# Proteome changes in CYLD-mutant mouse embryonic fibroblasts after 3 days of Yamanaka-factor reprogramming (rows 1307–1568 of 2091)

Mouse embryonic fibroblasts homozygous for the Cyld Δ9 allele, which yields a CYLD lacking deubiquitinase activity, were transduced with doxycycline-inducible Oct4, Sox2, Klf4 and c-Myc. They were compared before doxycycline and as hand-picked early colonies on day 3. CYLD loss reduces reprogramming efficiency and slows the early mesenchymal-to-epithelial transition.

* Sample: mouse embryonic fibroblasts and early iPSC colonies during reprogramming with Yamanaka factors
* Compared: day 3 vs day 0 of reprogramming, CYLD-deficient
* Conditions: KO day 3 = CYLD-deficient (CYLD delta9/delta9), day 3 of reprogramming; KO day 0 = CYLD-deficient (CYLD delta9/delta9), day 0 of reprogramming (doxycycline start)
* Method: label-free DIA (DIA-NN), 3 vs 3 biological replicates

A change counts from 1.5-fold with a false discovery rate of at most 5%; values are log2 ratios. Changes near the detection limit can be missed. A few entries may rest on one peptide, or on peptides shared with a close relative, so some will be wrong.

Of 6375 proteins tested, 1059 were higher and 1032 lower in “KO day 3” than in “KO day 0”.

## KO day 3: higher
* Rad18 E3 ubiquitin-protein ligase RAD18	+0.8, 3/3 agree
* Utp14b U3 small nucleolar RNA-associated protein 14 homolog B	+0.8, 3/3 agree
* Scarb2 Lysosome membrane protein 2	+0.8, 3/3 agree
* Suv39h1 Histone-lysine N-methyltransferase SUV39H1	+0.8, 3/3 agree
* Eipr1 EARP and GARP complex-interacting protein 1	+0.8, 3/3 agree
* Fez1 Fasciculation and elongation protein zeta-1	+0.8, 3/3 agree
* Ddx21 Nucleolar RNA helicase 2	+0.8, 3/3 agree
* Def6 Differentially expressed in FDCP 6	+0.8, 3/3 agree
* Heatr6 HEAT repeat-containing protein 6	+0.8, 3/3 agree
* Klf3 Krueppel-like factor 3	+0.8, 3/3 agree
* Gapvd1 GTPase-activating protein and VPS9 domain-containing protein 1	+0.8, 3/3 agree
* Abi2/Abi1 Abl interactor 2	+0.8, 3/3 agree
* Lamc1 Laminin subunit gamma-1	+0.8, 3/3 agree
* Ptgfrn Prostaglandin F2 receptor negative regulator	+0.8, 3/3 agree
* Vac14 Protein VAC14 homolog	+0.8, 3/3 agree
* Rad23b UV excision repair protein RAD23 homolog B	+0.8, 3/3 agree
* Adprs ADP-ribosylhydrolase ARH3	+0.8, 3/3 agree
* Rab11fip5 Rab11 family-interacting protein 5	+0.8, 3/3 agree
* Birc6 Dual E2 ubiquitin-conjugating enzyme/E3 ubiquitin-protein ligase BIRC6	+0.8, 3/3 agree
* Ptpmt1 Phosphatidylglycerophosphatase and protein-tyrosine phosphatase 1	+0.8, 3/3 agree
* Pip4k2c Phosphatidylinositol 5-phosphate 4-kinase type-2 gamma	+0.8, 3/3 agree
* Mrpl1 Large ribosomal subunit protein uL1m	+0.8, 3/3 agree
* Slc25a33 Solute carrier family 25 member 33	+0.8, 3/3 agree
* Tmem205 Transmembrane protein 205	+0.8, 3/3 agree
* Slc3a2 Amino acid transporter heavy chain SLC3A2	+0.8, 3/3 agree
* Ciapin1 Anamorsin	+0.8, 3/3 agree
* Zcchc9 Zinc finger CCHC domain-containing protein 9	+0.8, 3/3 agree
* Lrrc40 Leucine-rich repeat-containing protein 40	+0.8, 3/3 agree
* Wdr77 Methylosome protein WDR77	+0.8, 3/3 agree
* Wrnip1 ATPase WRNIP1	+0.8, 3/3 agree
* Ltn1 E3 ubiquitin-protein ligase listerin	+0.8, 3/3 agree
* Mrps16 Small ribosomal subunit protein bS16m	+0.8, 3/3 agree
* Cox11 Cytochrome c oxidase assembly protein COX11, mitochondrial	+0.8, 3/3 agree
* Abcc4 ATP-binding cassette sub-family C member 4	+0.8, 3/3 agree
* Lias Lipoyl synthase, mitochondrial	+0.8, 3/3 agree
* Hltf Helicase-like transcription factor	+0.8, 3/3 agree
* Pmm1/Pmm2 Phosphomannomutase 1	+0.8, 3/3 agree
* Wipf1 WAS/WASL-interacting protein family member 1	+0.8, 3/3 agree
* Utp20 Small subunit processome component 20 homolog	+0.8, 3/3 agree
* Mtif3 Translation initiation factor IF-3, mitochondrial	+0.8, 3/3 agree
* Lsm7 U6 snRNA-associated Sm-like protein LSm7	+0.8, 3/3 agree
* Hells Lymphocyte-specific helicase	+0.8, 3/3 agree
* Znf106 Zinc finger protein 106	+0.8, 3/3 agree
* Ptcd3 Small ribosomal subunit protein mS39	+0.8, 3/3 agree
* Nol11 Nucleolar protein 11	+0.8, 3/3 agree
* Ipo4 Importin-4	+0.8, 3/3 agree
* Nubp2 Cytosolic Fe-S cluster assembly factor NUBP2	+0.8, 3/3 agree
* Dnaja3 DnaJ homolog subfamily A member 3, mitochondrial	+0.8, 3/3 agree
* Hat1 Histone acetyltransferase type B catalytic subunit	+0.8, 3/3 agree
* Kars1 Lysine--tRNA ligase	+0.8, 3/3 agree
* Midn Midnolin	+0.8, 3/3 agree
* Efl1 Elongation factor-like GTPase 1	+0.8, 3/3 agree
* Ank2 Ankyrin-2	+0.8, 3/3 agree
* Eif1ad Probable RNA-binding protein EIF1AD	+0.8, 3/3 agree
* Adh5 Alcohol dehydrogenase class-3	+0.8, 3/3 agree
* Iars1 Isoleucine--tRNA ligase, cytoplasmic	+0.8, 3/3 agree
* Wdr74 WD repeat-containing protein 74	+0.8, 3/3 agree
* Dcaf7 DDB1- and CUL4-associated factor 7	+0.8, 3/3 agree
* Iba57 Iron-sulfur cluster assembly factor IBA57, mitochondrial	+0.8, 3/3 agree
* Nop9 Nucleolar protein 9	+0.8, 3/3 agree
* Arl3 ADP-ribosylation factor-like protein 3	+0.8, 3/3 agree
* Prorp Mitochondrial ribonuclease P catalytic subunit	+0.8, 3/3 agree
* Atxn10 Ataxin-10	+0.8, 3/3 agree
* Vps4b Vacuolar protein sorting-associated protein 4B	+0.7, 3/3 agree
* Nck2 Cytoplasmic protein NCK2	+0.7, 3/3 agree
* Dbr1 Lariat debranching enzyme	+0.7, 3/3 agree
* Utp23 rRNA-processing protein UTP23 homolog	+0.7, 3/3 agree
* Sfxn1 Sideroflexin-1	+0.7, 3/3 agree
* Nip7 60S ribosome subunit biogenesis protein NIP7 homolog	+0.7, 3/3 agree
* Map2k1/Map2k2 Dual specificity mitogen-activated protein kinase kinase 1	+0.7, 3/3 agree
* LRWD1 Leucine-rich repeat and WD repeat-containing protein 1	+0.7, 3/3 agree
* Dcaf1 DDB1- and CUL4-associated factor 1	+0.7, 3/3 agree
* Tomm5 Mitochondrial import receptor subunit TOM5 homolog	+0.7, 3/3 agree
* Chrac1 Chromatin accessibility complex protein 1	+0.7, 3/3 agree
* Naa20 N-alpha-acetyltransferase 20	+0.7, 3/3 agree
* Kri1 Protein KRI1 homolog	+0.7, 3/3 agree
* Acaca Acetyl-CoA carboxylase 1	+0.7, 3/3 agree
* Polr3c DNA-directed RNA polymerase III subunit RPC3	+0.7, 3/3 agree
* Utp15 U3 small nucleolar RNA-associated protein 15 homolog	+0.7, 3/3 agree
* Pum3 Pumilio homolog 3	+0.7, 3/3 agree
* Tars1 Threonine--tRNA ligase 1, cytoplasmic	+0.7, 3/3 agree
* Aip AH receptor-interacting protein	+0.7, 3/3 agree
* Dars1 Aspartate--tRNA ligase, cytoplasmic	+0.7, 3/3 agree
* Pgm2 Phosphopentomutase	+0.7, 3/3 agree
* Ndufaf6 NADH dehydrogenase (ubiquinone) complex I, assembly factor 6	+0.7, 3/3 agree
* Got1 Aspartate aminotransferase, cytoplasmic	+0.7, 3/3 agree
* Elac2 Zinc phosphodiesterase ELAC protein 2	+0.7, 3/3 agree
* Znf330 Zinc finger protein 330	+0.7, 3/3 agree
* Stk38l Serine/threonine-protein kinase 38-like	+0.7, 3/3 agree
* Eef2 Elongation factor 2	+0.7, 3/3 agree
* Atp5f1d ATP synthase F(1) complex subunit delta, mitochondrial	+0.7, 3/3 agree
* Cmpk1 UMP-CMP kinase	+0.7, 3/3 agree
* Gtf2h2 General transcription factor IIH subunit 2	+0.7, 3/3 agree
* Mapre2 Microtubule-associated protein RP/EB family member 2	+0.7, 3/3 agree
* Tp53 Cellular tumor antigen p53	+0.7, 3/3 agree
* Myo1e/Myo1f Unconventional myosin-Ie	+0.7, 3/3 agree
* Ptrh2 Peptidyl-tRNA hydrolase 2, mitochondrial	+0.7, 3/3 agree
* Mpp7 MAGUK p55 subfamily member 7	+0.7, 3/3 agree
* Cct8 T-complex protein 1 subunit theta	+0.7, 3/3 agree
* Dpp3 Dipeptidyl peptidase 3	+0.7, 3/3 agree
* Igbp1 Immunoglobulin-binding protein 1	+0.7, 3/3 agree
* Cebpz CCAAT/enhancer-binding protein zeta	+0.7, 3/3 agree
* Fv1 Friend virus susceptibility protein 1	+0.7, 3/3 agree
* Nol7 U3 small nucleolar RNA-associated protein NOL7	+0.7, 3/3 agree
* Hax1 HCLS1-associated protein X-1	+0.7, 3/3 agree
* Rif1 Telomere-associated protein RIF1	+0.7, 3/3 agree
* Ddx18 ATP-dependent RNA helicase DDX18	+0.7, 3/3 agree
* Grpel2 GrpE protein homolog 2, mitochondrial	+0.7, 3/3 agree
* Mrpl39 Large ribosomal subunit protein mL39	+0.7, 3/3 agree
* Hspe1 10 kDa heat shock protein, mitochondrial	+0.7, 3/3 agree
* Pfdn2 Prefoldin subunit 2	+0.7, 3/3 agree
* Ube2n Ubiquitin-conjugating enzyme E2 N	+0.7, 3/3 agree
* Utp4 U3 small nucleolar RNA-associated protein 4 homolog	+0.7, 3/3 agree
* Myo19 Unconventional myosin-XIX	+0.7, 3/3 agree
* Atp5f1e ATP synthase F(1) complex subunit epsilon, mitochondrial	+0.7, 3/3 agree
* Ube2r2/Cdc34 Ubiquitin-conjugating enzyme E2 R2	+0.7, 3/3 agree
* Cand2 Cullin-associated NEDD8-dissociated protein 2	+0.7, 3/3 agree
* Epdr1 Mammalian ependymin-related protein 1	+0.7, 3/3 agree
* Gtf3c4 General transcription factor 3C polypeptide 4	+0.7, 3/3 agree
* Phb2 Prohibitin-2	+0.7, 3/3 agree
* Sap30 Histone deacetylase complex subunit SAP30	+0.7, 3/3 agree
* Tmem186 Transmembrane protein 186	+0.7, 3/3 agree
* Arl14ep ARL14 effector protein	+0.7, 3/3 agree
* Kctd17 Potassium channel tetramerisation domain-containing 17	+0.7, 3/3 agree
* Afg2a ATPase family gene 2 protein homolog A	+0.7, 3/3 agree
* Xrcc5 X-ray repair cross-complementing protein 5	+0.7, 3/3 agree
* Ugt1a7 UDP-glucuronosyltransferase 1A7	+0.7, 3/3 agree
* Malsu1 Mitochondrial assembly of ribosomal large subunit protein 1	+0.7, 3/3 agree
* Cops4 COP9 signalosome complex subunit 4	+0.7, 3/3 agree
* Vps13a Intermembrane lipid transfer protein VPS13A	+0.7, 3/3 agree
* Chtf18 Chromosome transmission fidelity protein 18 homolog	+0.7, 3/3 agree

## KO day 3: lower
* Reck Reversion-inducing cysteine-rich protein with Kazal motifs	-0.8, 3/3 agree
* Manbal Protein MANBAL	-0.8, 3/3 agree
* Jup Junction plakoglobin	-0.8, 3/3 agree
* Cyp1b1 Cytochrome P450 1B1	-0.8, 3/3 agree
* Ebf3/Ebf1 Transcription factor COE3	-0.8, 3/3 agree
* Calu Calumenin	-0.8, 3/3 agree
* Erlec1 Endoplasmic reticulum lectin 1	-0.8, 3/3 agree
* Sorcs2 VPS10 domain-containing receptor SorCS2	-0.8, 3/3 agree
* Txnrd2 Thioredoxin reductase 2, mitochondrial	-0.8, 3/3 agree
* Hspa5 Endoplasmic reticulum chaperone BiP	-0.8, 3/3 agree
* Rngtt mRNA-capping enzyme	-0.8, 3/3 agree
* Pdia6 Protein disulfide-isomerase A6	-0.8, 3/3 agree
* Eps8 Epidermal growth factor receptor kinase substrate 8	-0.8, 3/3 agree
* Slc6a17 Sodium-dependent neutral amino acid transporter SLC6A17	-0.8, 3/3 agree
* Yipf6 Protein YIPF6	-0.8, 3/3 agree
* Kirrel1 Kin of IRRE-like protein 1	-0.8, 3/3 agree
* Ndufs4 NADH dehydrogenase [ubiquinone] iron-sulfur protein 4, mitochondrial	-0.8, 3/3 agree
* Pxylp1 2-phosphoxylose phosphatase 1	-0.8, 3/3 agree
* Sec62 Translocation protein SEC62	-0.8, 3/3 agree
* Nfix/Nfia Nuclear factor 1 X-type	-0.8, 3/3 agree
* Sash1 SAM and SH3 domain-containing protein 1	-0.8, 3/3 agree
* Golgb1 Golgi autoantigen, golgin subfamily b, macrogolgin 1	-0.8, 3/3 agree
* Tsg101 Tumor susceptibility gene 101 protein	-0.8, 3/3 agree
* Src Proto-oncogene tyrosine-protein kinase Src	-0.8, 3/3 agree
* Ttyh3 Protein tweety homolog 3	-0.8, 2/2 agree
* Ptdss2 Phosphatidylserine synthase 2	-0.8, 3/3 agree
* Rbpj Recombining binding protein suppressor of hairless	-0.8, 3/3 agree
* Sorbs2 Sorbin and SH3 domain-containing protein 2	-0.8, 3/3 agree
* Slc27a1/Slc27a4 Long-chain fatty acid transport protein 1	-0.8, 3/3 agree
* Asah1 Acid ceramidase	-0.8, 3/3 agree
* Glt8d1 Glycosyltransferase 8 domain-containing protein 1	-0.8, 3/3 agree
* Ctdnep1 CTD nuclear envelope phosphatase 1	-0.8, 3/3 agree
* Cfl2 Cofilin-2	-0.8, 3/3 agree
* Rcn3 Reticulocalbin-3	-0.8, 3/3 agree
* Atp6v0a1 V-type proton ATPase 116 kDa subunit a 1	-0.8, 3/3 agree
* Oxct1 Succinyl-CoA:3-ketoacid coenzyme A transferase 1, mitochondrial	-0.8, 3/3 agree
* Cul7 Cullin-7	-0.8, 3/3 agree
* Arhgap21 Rho GTPase-activating protein 21	-0.8, 3/3 agree
* Ezr/Msn/Rdx Ezrin	-0.8, 3/3 agree
* Wbp4 WW domain-binding protein 4	-0.8, 3/3 agree
* Hnrnpul1 Heterogeneous nuclear ribonucleoprotein U-like protein 1	-0.8, 3/3 agree
* Flnc Filamin-C	-0.8, 3/3 agree
* Ccdc88a Girdin	-0.8, 3/3 agree
* Sqor Sulfide:quinone oxidoreductase, mitochondrial	-0.8, 3/3 agree
* Cox16 Cytochrome c oxidase assembly protein COX16 homolog, mitochondrial	-0.8, 3/3 agree
* Senp7 Sentrin-specific protease 7	-0.8, 3/3 agree
* Tbc1d20 TBC1 domain family member 20	-0.8, 2/2 agree
* P4ha3 Prolyl 4-hydroxylase subunit alpha-3	-0.8, 3/3 agree
* Utrn Utrophin	-0.8, 3/3 agree
* Msn Moesin	-0.8, 3/3 agree
* Zcchc24 Zinc finger CCHC domain-containing protein 24	-0.8, 3/3 agree
* Nfatc4 Nuclear factor of activated T-cells, cytoplasmic 4	-0.8, 3/3 agree
* Arl8b ADP-ribosylation factor-like protein 8B	-0.8, 3/3 agree
* Col8a1 Collagen alpha-1(VIII) chain	-0.8, 3/3 agree
* Tnfaip1 BTB/POZ domain-containing adapter for CUL3-mediated RhoA degradation protein 2	-0.8, 3/3 agree
* Cttn Src substrate cortactin	-0.8, 3/3 agree
* Tmem63a Mechanosensitive cation channel TMEM63A	-0.8, 3/3 agree
* Lrrc8c Volume-regulated anion channel subunit LRRC8C	-0.8, 3/3 agree
* Mypn/Palld Myopalladin	-0.8, 3/3 agree
* Bag5 BAG family molecular chaperone regulator 5	-0.8, 3/3 agree
* Gnaq Guanine nucleotide-binding protein G(q) subunit alpha	-0.8, 3/3 agree
* Prkaca cAMP-dependent protein kinase catalytic subunit alpha	-0.8, 3/3 agree
* Mettl14 N(6)-adenosine-methyltransferase non-catalytic subunit METTL14	-0.8, 3/3 agree
* Atp6v0a2 V-type proton ATPase 116 kDa subunit a 2	-0.8, 3/3 agree
* Esyt1 Extended synaptotagmin-1	-0.8, 3/3 agree
* Dnajb12 DnaJ homolog subfamily B member 12	-0.8, 3/3 agree
* Pdia4 Protein disulfide-isomerase A4	-0.8, 3/3 agree
* Pear1 Platelet endothelial aggregation receptor 1	-0.8, 3/3 agree
* P3h3 Prolyl 3-hydroxylase 3	-0.8, 3/3 agree
* Galnt10 Polypeptide N-acetylgalactosaminyltransferase 10	-0.8, 3/3 agree
* H6pd GDH/6PGL endoplasmic bifunctional protein	-0.8, 3/3 agree
* Frmd4a FERM domain-containing protein 4A	-0.8, 3/3 agree
* Rras2 Ras-related protein R-Ras2	-0.8, 3/3 agree
* Mtdh Protein LYRIC	-0.8, 3/3 agree
* Ly75 Lymphocyte antigen 75	-0.8, 3/3 agree
* Tll1 Tolloid-like protein 1	-0.8, 3/3 agree
* Marcks Myristoylated alanine-rich C-kinase substrate	-0.8, 3/3 agree
* Dnajc10 DnaJ homolog subfamily C member 10	-0.8, 3/3 agree
* Bcl7b B-cell CLL/lymphoma 7 protein family member B	-0.8, 3/3 agree
* Gxylt1 Glucoside xylosyltransferase 1	-0.8, 3/3 agree
* Phf2 Lysine-specific demethylase PHF2	-0.8, 3/3 agree
* Lmbrd1 Lysosomal cobalamin transport escort protein LMBD1	-0.8, 3/3 agree
* Hnrnpdl Heterogeneous nuclear ribonucleoprotein D-like	-0.8, 3/3 agree
* Aif1l Allograft inflammatory factor 1-like	-0.8, 3/3 agree
* Acad11 Acyl-CoA dehydrogenase family member 11	-0.8, 3/3 agree
* Nrp2 Neuropilin-2	-0.8, 3/3 agree
* Slit2 Slit homolog 2 protein	-0.8, 3/3 agree
* Adam9 Disintegrin and metalloproteinase domain-containing protein 9	-0.8, 3/3 agree
* Tor1aip1 Torsin-1A-interacting protein 1	-0.8, 3/3 agree
* Ddrgk1 DDRGK domain-containing protein 1	-0.8, 3/3 agree
* Fxr2 RNA-binding protein FXR2	-0.8, 3/3 agree
* Plscr1 Phospholipid scramblase 1	-0.8, 3/3 agree
* Clcn3/Clcn4/Clcn5 H(+)/Cl(-) exchange transporter 3	-0.8, 3/3 agree
* Irs1 Insulin receptor substrate 1	-0.8, 2/2 agree
* Slc7a6 Y+L amino acid transporter 2	-0.8, 3/3 agree
* Chst12 Carbohydrate sulfotransferase 12	-0.8, 3/3 agree
* Ptbp2 Polypyrimidine tract-binding protein 2	-0.8, 3/3 agree
* Jam3 Junctional adhesion molecule C	-0.8, 3/3 agree
* Chd2 Chromodomain-helicase-DNA-binding protein 2	-0.8, 3/3 agree
* Ngly1 Peptide-N(4)-(N-acetyl-beta-glucosaminyl)asparagine amidase	-0.8, 3/3 agree
* Vapb Vesicle-associated membrane protein-associated protein B	-0.8, 3/3 agree
* Ago2 Protein argonaute-2	-0.8, 3/3 agree
* Tln1 Talin-1	-0.8, 3/3 agree
* Zdhhc8 Palmitoyltransferase ZDHHC8	-0.8, 3/3 agree
* Hmgb1 High mobility group protein B1	-0.8, 3/3 agree
* Dcun1d3 DCN1-like protein 3	-0.8, 3/3 agree
* Slc33a1 Acetyl-coenzyme A transporter 1	-0.8, 3/3 agree
* Nkx2-8 Homeobox protein Nkx-2.8	-0.8, 3/3 agree
* Rras Ras-related protein R-Ras	-0.8, 3/3 agree
* Znf787 Zinc finger protein 787	-0.8, 3/3 agree
* Dnmbp Dynamin-binding protein	-0.8, 2/2 agree
* Syne3 Nesprin-3	-0.8, 3/3 agree
* Ptpra Receptor-type tyrosine-protein phosphatase alpha	-0.8, 3/3 agree
* Luzp1 Leucine zipper protein 1	-0.8, 3/3 agree
* Sms Spermine synthase	-0.8, 3/3 agree
* Smim15 Small integral membrane protein 15	-0.7, 3/3 agree
* Fnbp1 Formin-binding protein 1	-0.7, 3/3 agree
* Cdkn2aip CDKN2A-interacting protein	-0.7, 3/3 agree
* Cnpy3 Protein canopy homolog 3	-0.7, 3/3 agree
* Ehd2 EH domain-containing protein 2	-0.7, 3/3 agree
* Cyb5r3 NADH-cytochrome b5 reductase 3	-0.7, 3/3 agree
* Hmgn5 High mobility group nucleosome-binding domain-containing protein 5	-0.7, 3/3 agree
* Galnt1 Polypeptide N-acetylgalactosaminyltransferase 1	-0.7, 3/3 agree
* Arfgap1 ADP-ribosylation factor GTPase-activating protein 1	-0.7, 3/3 agree
* Gpat4 Glycerol-3-phosphate acyltransferase 4	-0.7, 3/3 agree
* Yif1b Protein YIF1B	-0.7, 3/3 agree
* Pofut1 GDP-fucose protein O-fucosyltransferase 1	-0.7, 3/3 agree
* Srek1 Splicing regulatory glutamine/lysine-rich protein 1	-0.7, 3/3 agree
* Sin3b Paired amphipathic helix protein Sin3b	-0.7, 3/3 agree
* Phldb1 Pleckstrin homology-like domain family B member 1	-0.7, 3/3 agree
* Notch1 Neurogenic locus notch homolog protein 1	-0.7, 3/3 agree